== chloroplast protein-transporting ATPase (Os01g0321300), Oryza sativa ==

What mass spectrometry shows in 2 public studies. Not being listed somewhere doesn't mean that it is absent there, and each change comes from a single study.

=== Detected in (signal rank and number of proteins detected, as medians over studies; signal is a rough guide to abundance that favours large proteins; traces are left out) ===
- shoot — #1800 of 4300 (1 study)
- shoot (Oryza sativa with Rhizoctonia solani) — #2200 of 4300 (1 study)
- seedling — #2200 of 4200 (1 study)